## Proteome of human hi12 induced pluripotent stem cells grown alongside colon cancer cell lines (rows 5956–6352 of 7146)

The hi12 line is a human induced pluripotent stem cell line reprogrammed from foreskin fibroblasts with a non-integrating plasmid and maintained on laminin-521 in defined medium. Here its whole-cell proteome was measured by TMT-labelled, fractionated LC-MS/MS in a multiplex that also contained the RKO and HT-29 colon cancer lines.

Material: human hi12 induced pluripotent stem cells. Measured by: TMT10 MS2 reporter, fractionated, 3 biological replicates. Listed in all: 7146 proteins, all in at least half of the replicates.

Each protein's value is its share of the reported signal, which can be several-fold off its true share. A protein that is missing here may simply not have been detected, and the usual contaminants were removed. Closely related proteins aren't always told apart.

- TMEM38B  18 ppm
- ATP5ME  18 ppm
- ERGIC2  18 ppm
- PBX1/PBX3  18 ppm
- MTX3  18 ppm
- INO80E  18 ppm
- MPZL1  18 ppm
- PCDHGB5  18 ppm
- GTPBP3  18 ppm
- SHPRH  18 ppm
- CMC2  18 ppm
- INTS14  18 ppm
- ARB2A  18 ppm
- IRF6  18 ppm
- ABHD6  18 ppm
- DHRS1  18 ppm
- RAB4B  18 ppm
- TIMM8A  18 ppm
- DCAF6  18 ppm
- FASTKD3  18 ppm
- MBLAC2  18 ppm
- FANCG  18 ppm
- ARL8B  18 ppm
- ZBTB40  18 ppm
- KMT2C  18 ppm
- FAAH  18 ppm
- KCTD12  18 ppm
- POMGNT2  18 ppm
- NUP42  18 ppm
- TPRKB  18 ppm
- TAF8  18 ppm
- TMEM160  18 ppm
- TAF10  17 ppm
- PHF1  17 ppm
- LTBP1  17 ppm
- ASB6  17 ppm
- ZCRB1  17 ppm
- UPF3A  17 ppm
- CIC  17 ppm
- RAB2B  17 ppm
- ATP8B2  17 ppm
- ZNF316  17 ppm
- USF1  17 ppm
- ULK3  17 ppm
- WDR41  17 ppm
- SMIM12  17 ppm
- NR2C2  17 ppm
- MED7  17 ppm
- PIGA  17 ppm
- NBR1  17 ppm
- RPS6KA5  17 ppm
- WWC3  17 ppm
- SKP2  17 ppm
- FARP2  17 ppm
- MARCHF6  17 ppm
- CES1  17 ppm
- LIPT2  17 ppm
- AMOTL2  17 ppm
- FHIP2A  17 ppm
- TMEM201  17 ppm
- CENPC  17 ppm
- TMEM41A  17 ppm
- RFK  17 ppm
- FHIP1A  17 ppm
- RALB  17 ppm
- TAP2  17 ppm
- INTS8  17 ppm
- THG1L  17 ppm
- CFAP36  17 ppm
- TPRN  17 ppm
- LATS1  17 ppm
- COX7A2L  17 ppm
- ALDH5A1  17 ppm
- ZNF691  17 ppm
- CDK16  17 ppm
- BCAS3  17 ppm
- MIPOL1  17 ppm
- HDHD2  17 ppm
- DYNC2I1  17 ppm
- GPATCH2L  17 ppm
- BCL2L12  17 ppm
- ATOX1  17 ppm
- MYO9A  17 ppm
- STRIP2  17 ppm
- POP4  17 ppm
- KIZ  17 ppm
- GID4  17 ppm
- VGLL4  17 ppm
- LRATD2  17 ppm
- UBTD2  17 ppm
- PSMF1  17 ppm
- LYRM4  17 ppm
- BTBD1  17 ppm
- ZER1  17 ppm
- IGFBP6  17 ppm
- GINS2  17 ppm
- ZBTB9  17 ppm
- COQ3  17 ppm
- GALNS  17 ppm
- NEK6  17 ppm
- TMEM41B  17 ppm
- VPS8  17 ppm
- MRPS24  17 ppm
- CD40  17 ppm
- TNS1  17 ppm
- ARHGDIB  16 ppm
- BOLA3  16 ppm
- GPATCH2  16 ppm
- ZNF629  16 ppm
- ASXL1  16 ppm
- CDR2  16 ppm
- BCAR3  16 ppm
- MGAT1  16 ppm
- PPP3CB  16 ppm
- DTWD1  16 ppm
- ATP6V0C  16 ppm
- SEL1L3  16 ppm
- DSTYK  16 ppm
- TBP/TBPL2  16 ppm
- FBXO7  16 ppm
- CHUK  16 ppm
- GXYLT1  16 ppm
- MTFR1L  16 ppm
- CCDC85C  16 ppm
- ZNF516  16 ppm
- RUSF1  16 ppm
- GPR107  16 ppm
- FAM171A2  16 ppm
- CHURC1  16 ppm
- UNK  16 ppm
- CIAO3  16 ppm
- VPS35L  16 ppm
- JUND  16 ppm
- C2orf76  16 ppm
- FEM1A  16 ppm
- RHBDD2  16 ppm
- WDR83  16 ppm
- NDST1  16 ppm
- RALGAPA1  16 ppm
- L3MBTL2  16 ppm
- ANTXR2  16 ppm
- MGMT  16 ppm
- COX15  16 ppm
- ADGRA2  16 ppm
- MSL1  16 ppm
- BCL2L1  16 ppm
- MIF  16 ppm
- SMARCAL1  16 ppm
- FAM107B  16 ppm
- ATXN7L3B  16 ppm
- PMF1  16 ppm
- ZFAND3  16 ppm
- TCEAL8  16 ppm
- C5orf24  16 ppm
- UBE2F  16 ppm
- CTSH  16 ppm
- AVL9  16 ppm
- MRPS14  16 ppm
- MRPS33  16 ppm
- MSANTD7  16 ppm
- EXPH5  16 ppm
- TYRO3  16 ppm
- SEPTIN5  16 ppm
- NAGA  16 ppm
- SSX2IP  16 ppm
- NSUN6  16 ppm
- ACTG1  16 ppm
- NGRN  16 ppm
- ZNF202  16 ppm
- UQCC1  16 ppm
- AKAP10  16 ppm
- FBXO44  16 ppm
- KCTD18  16 ppm
- NAT1  16 ppm
- LIN7A  16 ppm
- C6orf89  16 ppm
- MKNK1  16 ppm
- TEX2  16 ppm
- EPC2  16 ppm
- DENND2B  16 ppm
- SMPD2  16 ppm
- FANCA  16 ppm
- CCDC61  16 ppm
- DGAT1  16 ppm
- PIEZO1  16 ppm
- SPRYD7  16 ppm
- SH2B3  16 ppm
- TMEM106B  16 ppm
- GLT8D1  16 ppm
- MTIF3  16 ppm
- SLC7A11  16 ppm
- KLHL8  16 ppm
- SNTA1  16 ppm
- PHETA2  16 ppm
- MAOA  16 ppm
- ERF  16 ppm
- ITFG2  16 ppm
- RNF6  16 ppm
- PRTFDC1  16 ppm
- KLC1  16 ppm
- AP4B1  16 ppm
- LRRC14  16 ppm
- PTPRA  15 ppm
- PCDHB8/PCDHB16/PCDHB7/…  15 ppm
- SH3BGRL2  15 ppm
- PAGR1  15 ppm
- ZDHHC13  15 ppm
- BMP2K  15 ppm
- CIAO2A  15 ppm
- MRPS10  15 ppm
- GYG1  15 ppm
- GTF3C6  15 ppm
- MFSD10  15 ppm
- VPS13B  15 ppm
- SSR1  15 ppm
- FPGT/TNNI3K  15 ppm
- ITPRIP  15 ppm
- CCDC77  15 ppm
- PRXL2B  15 ppm
- WWTR1  15 ppm
- OVCA2  15 ppm
- ARMH3  15 ppm
- LRRC8E  15 ppm
- ANAPC10  15 ppm
- MRPL35  15 ppm
- MRPL32  15 ppm
- FBLL1  15 ppm
- TECPR2  15 ppm
- ACP2  15 ppm
- H2BC13  15 ppm
- IGFBPL1  15 ppm
- COMMD8  15 ppm
- PARP12  15 ppm
- SCARF2  15 ppm
- FCHSD1  15 ppm
- RAI1  15 ppm
- PYROXD1  15 ppm
- NENF  15 ppm
- VWF  15 ppm
- CDC42BPG  15 ppm
- ZNF773/ZNF419/ZNF594  15 ppm
- ENOSF1  15 ppm
- CUTC  15 ppm
- PTPMT1  15 ppm
- CEP112  15 ppm
- MTRES1  15 ppm
- HAUS2  15 ppm
- FBXO21  15 ppm
- CARD19  15 ppm
- PDK2  15 ppm
- PIP4P1  15 ppm
- SIGIRR  15 ppm
- MPP7  15 ppm
- IRAK4  15 ppm
- IPPK  15 ppm
- ELF1  15 ppm
- TMEM120A  15 ppm
- RPP25  15 ppm
- GSPT2  15 ppm
- TTYH3  15 ppm
- MYC  15 ppm
- DECR2  15 ppm
- PRKAB1  15 ppm
- SAMD9  15 ppm
- PPP3R1  15 ppm
- KAT6B  15 ppm
- DESI2  15 ppm
- ZNRD2  15 ppm
- SFXN2  14 ppm
- RAB43  14 ppm
- LPXN  14 ppm
- DVL1P1/DVL1  14 ppm
- POLR3H  14 ppm
- PCGF6  14 ppm
- CASP8  14 ppm
- EIF2AK3  14 ppm
- WDR47  14 ppm
- PLIN2  14 ppm
- TBC1D22A  14 ppm
- EMB  14 ppm
- SLC9A1  14 ppm
- LRRC57  14 ppm
- NDUFA12  14 ppm
- MACROD1  14 ppm
- GPN3  14 ppm
- CCDC167  14 ppm
- FEM1B  14 ppm
- SLC41A3/SLC41A1/SLC41A2  14 ppm
- POLR1H  14 ppm
- BRI3BP  14 ppm
- TMEM230  14 ppm
- NEDD4  14 ppm
- TNFRSF21  14 ppm
- SORBS2  14 ppm
- BDP1  14 ppm
- NOMO1  14 ppm
- HLA-B  14 ppm
- ZNF639  14 ppm
- WRB  14 ppm
- NACC2  14 ppm
- UNC119  14 ppm
- BORCS7  14 ppm
- METTL17  14 ppm
- C1orf43  14 ppm
- ATP5MJ  14 ppm
- FAM118A  14 ppm
- KAZN  14 ppm
- MTBP  14 ppm
- MARCHF7  14 ppm
- PIAS1  14 ppm
- DNAJC30  14 ppm
- TRMT61A  14 ppm
- RLIG1  14 ppm
- ZNF593  14 ppm
- TRMT44  14 ppm
- ERCC4  14 ppm
- MOB3A  14 ppm
- NR2C2AP  14 ppm
- ATP1A2  14 ppm
- PTOV1  14 ppm
- TECPR1  14 ppm
- C8orf82  14 ppm
- FAM241B  14 ppm
- LIAS  14 ppm
- GAB1  14 ppm
- NECTIN1  14 ppm
- GTPBP8  14 ppm
- AP1S2  14 ppm
- AKAP7  14 ppm
- ANKRD13A  14 ppm
- MCRIP2  14 ppm
- MRPS11  14 ppm
- GTF2A1  14 ppm
- CYLD  14 ppm
- B3GAT3  14 ppm
- DPF1  14 ppm
- TINAGL1  14 ppm
- STK17B  14 ppm
- IFI35  14 ppm
- LAMTOR3  14 ppm
- ZBTB44  14 ppm
- E2F3  14 ppm
- SPINDOC  14 ppm
- PTAR1  14 ppm
- NFKBIE  14 ppm
- ZNF768  14 ppm
- CDC25C  14 ppm
- TPPP  14 ppm
- TBPL1  14 ppm
- DENND11  14 ppm
- BDH1  14 ppm
- HTRA2  14 ppm
- RMC1  13 ppm
- PEX6  13 ppm
- TXNL4B  13 ppm
- PTDSS2  13 ppm
- FXN  13 ppm
- F8A1  13 ppm
- XPA  13 ppm
- PPP1R14B  13 ppm
- INTS5  13 ppm
- VEZF1  13 ppm
- NID2  13 ppm
- PSMC3IP  13 ppm
- KATNAL1  13 ppm
- AMOT  13 ppm
- ZCCHC4  13 ppm
- METTL18  13 ppm
- SLC25A32  13 ppm
- ERO1B  13 ppm
- ANTXR1  13 ppm
- MRPL52  13 ppm
- B4GALT7  13 ppm
- RDH10  13 ppm
- CLK2  13 ppm
- ZNF787  13 ppm
- ALKBH4  13 ppm
- BET1L  13 ppm
- PUDP  13 ppm
- PHF20L1  13 ppm
- FBXL20  13 ppm
- PARL  13 ppm
- COMMD10  13 ppm
- BLOC1S2  13 ppm
- SNAPC2  13 ppm
- CYBC1  13 ppm
- ABCB10  13 ppm
- ZNF260  13 ppm
- PURA  13 ppm
- STEAP3  13 ppm
- MED13  13 ppm
- RAB3IP  13 ppm
- GBP2  13 ppm
- BET1  13 ppm
- DPP7  13 ppm
- TATDN3  13 ppm
- RIC8B  13 ppm